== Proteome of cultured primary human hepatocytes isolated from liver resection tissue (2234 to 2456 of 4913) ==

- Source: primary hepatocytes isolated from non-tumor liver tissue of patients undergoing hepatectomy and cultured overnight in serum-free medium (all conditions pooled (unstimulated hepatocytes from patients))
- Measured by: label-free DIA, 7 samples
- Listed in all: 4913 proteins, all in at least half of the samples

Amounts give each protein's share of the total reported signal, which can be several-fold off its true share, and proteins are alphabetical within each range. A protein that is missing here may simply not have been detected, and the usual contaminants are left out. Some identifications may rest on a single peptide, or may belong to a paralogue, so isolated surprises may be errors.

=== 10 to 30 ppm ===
gene name	description
ABCF3	ATP-binding cassette sub-family F member 3
ABHD11	sn-1-specific diacylglycerol lipase ABHD11
ABHD2	Monoacylglycerol lipase ABHD2
ABRACL	Costars family protein ABRACL
ABRAXAS2	BRISC complex subunit Abraxas 2
ACIN1	Apoptotic chromatin condensation inducer in the nucleus
ACOT8	Acyl-coenzyme A thioesterase 8
AGPAT1	1-acyl-sn-glycerol-3-phosphate acyltransferase alpha
AIP	AH receptor-interacting protein
AKAP1	A-kinase anchor protein 1, mitochondrial
ANP32E	Acidic leucine-rich nuclear phosphoprotein 32 family member E
ANXA13	Annexin A13
ARMC10	Armadillo repeat-containing protein 10
ASPSCR1	Tether containing UBX domain for GLUT4
ATP6V0A1	V-type proton ATPase 116 kDa subunit a 1
AUP1	Lipid droplet-regulating VLDL assembly factor AUP1
BAG2	BAG family molecular chaperone regulator 2
BAG6	Large proline-rich protein BAG6
BROX	BRO1 domain-containing protein BROX
C1R	Complement C1r subcomponent
C4BPA	C4b-binding protein alpha chain
C6orf120	UPF0669 protein C6orf120
CAPN5	Calpain-5
CASP3	Caspase-3
CASP7	Caspase-7
CCAR1	Cell division cycle and apoptosis regulator protein 1
CCDC124	Coiled-coil domain-containing protein 124
CCDC127	Coiled-coil domain-containing protein 127
CDH2	Cadherin-2
CHMP2A	Charged multivesicular body protein 2a
CHORDC1	Cysteine and histidine-rich domain-containing protein 1
CHP1	Calcineurin B homologous protein 1
CIAPIN1	Anamorsin
CLINT1	Clathrin interactor 1
CLMN	Calmin
CNBP	CCHC-type zinc finger nucleic acid binding protein
COPS2	COP9 signalosome complex subunit 2
COPS3	COP9 signalosome complex subunit 3
COQ5	2-methoxy-6-polyprenyl-1,4-benzoquinol methylase, mitochondrial
COX19	Cytochrome c oxidase assembly protein COX19
CPSF6	Cleavage and polyadenylation specificity factor subunit 6
CRIP2	Cysteine-rich protein 2
CTNNBL1	Beta-catenin-like protein 1
CUL2	Cullin-2
CUL3	Cullin-3
CUL4A	Cullin-4A
CYP1A1	Cytochrome P450 1A1
CYP20A1	Cytochrome P450 20A1
CYP2J2	Cytochrome P450 2J2
CYP4A22	Cytochrome P450 4A22
DCAKD	Dephospho-CoA kinase domain-containing protein
DCUN1D1	DCN1-like protein 1
DDO	D-aspartate oxidase
DDX46	Probable ATP-dependent RNA helicase DDX46
DHRS2	Dehydrogenase/reductase SDR family member 2, mitochondrial
DLG1	Disks large homolog 1
DMAC2L	ATP synthase subunit s, mitochondrial
DNAJA4	DnaJ homolog subfamily A member 4
DPY19L1	Probable C-mannosyltransferase DPY19L1
DTX3L	E3 ubiquitin-protein ligase DTX3L
DYNC1LI2	Cytoplasmic dynein 1 light intermediate chain 2
DYNLL2	Dynein light chain 2, cytoplasmic
EIF2B3	Translation initiation factor eIF2B subunit gamma
ENPEP	Glutamyl aminopeptidase
EPB41	Protein 4.1
ERN1	Serine/threonine-protein kinase/endoribonuclease IRE1
ESYT2	Extended synaptotagmin-2
FAAH	Fatty-acid amide hydrolase 1
FAM114A1	Protein NOXP20
FAM136A	Protein FAM136A
FLAD1	FAD synthase
FMR1	Synaptic functional regulator FMR1
FN3KRP	Ketosamine-3-kinase
FSCN1	Fascin
FUOM	Fucose mutarotase
FUS	RNA-binding protein FUS
G3BP2	Ras GTPase-activating protein-binding protein 2
GBP2	Guanylate-binding protein 2
GCK	Hexokinase-4
GLRX5	Glutaredoxin-related protein 5, mitochondrial
GMPS	GMP synthase [glutamine-hydrolyzing]
GNAO1	Guanine nucleotide-binding protein G(o) subunit alpha
GNAQ	Guanine nucleotide-binding protein G(q) subunit alpha
GPNMB	Transmembrane glycoprotein NMB
GRSF1	G-rich sequence factor 1
GSN	Gelsolin
GTF2I	General transcription factor II-I
GYG1	Glycogenin-1
HACD2	Very-long-chain (3R)-3-hydroxyacyl-CoA dehydratase 2
HAX1	HCLS1-associated protein X-1
HELZ2	3'-5' exoribonuclease HELZ2
HGS	Hepatocyte growth factor-regulated tyrosine kinase substrate
HIP1R	Huntingtin-interacting protein 1-related protein
HM13	Signal peptide peptidase
HSD17B7	3-keto-steroid reductase/17-beta-hydroxysteroid dehydrogenase 7
IDH3G	Isocitrate dehydrogenase [NAD] subunit gamma, mitochondrial
IGKV3-20	Immunoglobulin kappa variable 3-20
INF2	Inverted formin-2
INPP1	Inositol polyphosphate 1-phosphatase
INS-IGF2/INS	Insulin, isoform 2
ITGA6	Integrin alpha-6
ITIH1	Inter-alpha-trypsin inhibitor heavy chain H1
KLC4	Kinesin light chain 4
KPNA2	Importin subunit alpha-1
LAGE3	EKC/KEOPS complex subunit LAGE3
LAMTOR1	Ragulator complex protein LAMTOR1
LDAH	Lipid droplet-associated hydrolase
LMBRD1	Lysosomal cobalamin transport escort protein LMBD1
LMCD1	LIM and cysteine-rich domains protein 1
LSM7	U6 snRNA-associated Sm-like protein LSm7
LYN	Tyrosine-protein kinase Lyn
MAN1A1	Mannosyl-oligosaccharide 1,2-alpha-mannosidase IA
MAPRE3	Microtubule-associated protein RP/EB family member 3
MCAT	Malonyl-CoA-acyl carrier protein transacylase, mitochondrial
MOCOS	Molybdenum cofactor sulfurase
MPDZ	Multiple PDZ domain protein
MPO	Myeloperoxidase
MRPL1	Large ribosomal subunit protein uL1m
MRPL38	Large ribosomal subunit protein mL38
MRPL49	Large ribosomal subunit protein mL49
MRPL58	Large ribosomal subunit protein mL62
MRPS22	Small ribosomal subunit protein mS22
MRPS34	Small ribosomal subunit protein mS34
MSRB2	Methionine-R-sulfoxide reductase B2, mitochondrial
MTOR	Serine/threonine-protein kinase mTOR
NAE1	NEDD8-activating enzyme E1 regulatory subunit
NAPG	Gamma-soluble NSF attachment protein
NEDD8-MDP1	NEDD8-MDP1 readthrough
NEK9	Serine/threonine-protein kinase Nek9
NLRX1	NLR family member X1
NPLOC4	Nuclear protein localization protein 4 homolog
NSUN2	RNA cytosine C(5)-methyltransferase NSUN2
NT5E	5'-nucleotidase
NTMT1	N-terminal Xaa-Pro-Lys N-methyltransferase 1
NUDT12	NAD-capped RNA hydrolase NUDT12
OCLN	Occludin
ODR4	Protein odr-4 homolog
PALMD	Palmdelphin
PCDH11X/PCDH11Y	Protocadherin-11 X-linked
PDF	Peptide deformylase, mitochondrial
PEX11G	Peroxisomal membrane protein 11C
PFAS	Phosphoribosylformylglycinamidine synthase
PFDN6	Prefoldin subunit 6
PFN2	Profilin
PGGT1B	Geranylgeranyl transferase type-1 subunit beta
PHPT1	14 kDa phosphohistidine phosphatase
PICALM	Phosphatidylinositol-binding clathrin assembly protein
PIK3AP1	Phosphoinositide 3-kinase adapter protein 1
PITHD1	PITH domain-containing protein 1
PLCH1	1-phosphatidylinositol 4,5-bisphosphate phosphodiesterase eta-1
PPAT	Amidophosphoribosyltransferase
PPIL1	Peptidyl-prolyl cis-trans isomerase-like 1
PPIL3	Peptidyl-prolyl cis-trans isomerase-like 3
PPP5C	Serine/threonine-protein phosphatase 5
PPP6C	Serine/threonine-protein phosphatase 6 catalytic subunit
PRKCA	Protein kinase C alpha type
PRPF8	Pre-mRNA-processing-splicing factor 8
PSPC1	Paraspeckle component 1
PVR	Poliovirus receptor
QTRT1	Queuine tRNA-ribosyltransferase catalytic subunit 1
RAB43	Ras-related protein Rab-43
RABGGTA	Geranylgeranyl transferase type-2 subunit alpha
RAD23A	UV excision repair protein RAD23 homolog A
RBM8A	RNA-binding protein 8A
RDH10	Retinol dehydrogenase 10
RETREG3	Reticulophagy regulator 3
RHEB	GTP-binding protein Rheb
RHOG	Rho-related GTP-binding protein RhoG
RNPS1	RNA-binding protein with serine-rich domain 1
RPA1	Replication protein A 70 kDa DNA-binding subunit
RTCA	RNA 3'-terminal phosphate cyclase
SDHD	Succinate dehydrogenase [ubiquinone] cytochrome b small subunit, mitochondrial
SEC11C	Signal peptidase complex catalytic subunit SEC11C
SEPTIN10	Septin-10
SERPINB9	Serpin B9
SF3A2	Splicing factor 3A subunit 2
SF3B4	Splicing factor 3B subunit 4
SH3BGRL	Adapter SH3BGRL
SH3GL1	Endophilin-A2
SIAE	Sialate O-acetylesterase
SLC25A16	Solute carrier family 25 member 16
SLC31A1	High affinity copper uptake protein 1
SMS	Spermine synthase
SNRPF	Small nuclear ribonucleoprotein F
SNX9	Sorting nexin-9
SORBS3	Vinexin
SPAG7	Sperm-associated antigen 7
SPAG9	C-Jun-amino-terminal kinase-interacting protein 4
SPNS1	Protein spinster homolog 1
SRD5A2	3-oxo-5-alpha-steroid 4-dehydrogenase 2
STARD5	StAR-related lipid transfer protein 5
STAT2	Signal transducer and activator of transcription 2
STX12	Syntaxin-12
STX7	Syntaxin-7
STXBP3	Syntaxin-binding protein 3
SUGCT	Succinyl-CoA:glutarate CoA-transferase
SUPT16H	FACT complex subunit SPT16
TBL2	Transducin beta-like protein 2
TERF2IP	Telomeric repeat-binding factor 2-interacting protein 1
TEX264	Testis-expressed protein 264
TFR2	Transferrin receptor protein 2
TIMM21	Mitochondrial import inner membrane translocase subunit Tim21
TJP1	Tight junction protein 1
TMEM126A	Transmembrane protein 126A
TMEM192	Transmembrane protein 192
TMX4	Thioredoxin-related transmembrane protein 4
TPD52L2	Tumor protein D54
TPR	Nucleoprotein TPR
TSN	Translin
TXLNA	Alpha-taxilin
UBA7	Ubiquitin-like modifier-activating enzyme 7
UBE2Z	Ubiquitin-conjugating enzyme E2 Z
UBQLN1	Ubiquilin-1
UBXN1	UBX domain-containing protein 1
USP10	Ubiquitin carboxyl-terminal hydrolase 10
USP15	Ubiquitin carboxyl-terminal hydrolase 15
VPS26B	Vacuolar protein sorting-associated protein 26B
WBP2	WW domain-binding protein 2
WDR77	Methylosome protein WDR77
XPO1	Exportin-1
XRN2	5'-3' exoribonuclease 2
YIPF4	Protein YIPF4
ZNF706	Zinc finger protein 706